**unc-82 – Protein kinase domain-containing protein in Caenorhabditis elegans**

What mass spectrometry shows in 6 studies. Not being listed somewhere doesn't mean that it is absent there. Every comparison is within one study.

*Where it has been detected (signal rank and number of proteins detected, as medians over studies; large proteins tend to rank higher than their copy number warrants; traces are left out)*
- whole animal; no. 2500 of 5000 (3 studies, 2300 to 3000)
- young adult; no. 3200 of 5200 (2 studies, 3000 to 3300)

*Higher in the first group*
- day 5 vs day 1 of adulthood, wild type, in whole adult C. elegans worms: 2× (n=4)
- day 15 vs day 1 of adulthood, wild type, in whole adult C. elegans worms: 2.9× (n=4)